Title: Pseudomonas putida prpE – Propionyl-CoA synthetase

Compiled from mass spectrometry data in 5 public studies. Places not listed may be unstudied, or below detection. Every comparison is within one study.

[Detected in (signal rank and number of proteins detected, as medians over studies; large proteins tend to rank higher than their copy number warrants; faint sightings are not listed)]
cultured cells | #1200 of 2400 (4 studies, 850 to 1600)

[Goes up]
acetate vs glucose as sole carbon source — rhamnolipid-producing Pseudomonas putida JAG1 (KT2440 derivative) cells grown in M9 mineral medium — 1.9x (n=5)

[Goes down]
L-malate added to D-alanine vs D-alanine alone — engineered Pseudomonas putida KT2440 strain grown in M9 minimal medium — 8.8x (n=3)
0.5 uM PQQ vs DMSO, start-phase culture — Pseudomonas putida KT2440 cells — 2x (n=4)
50 uM PQQ vs DMSO, start-phase culture — Pseudomonas putida KT2440 cells — 2.4x (n=4)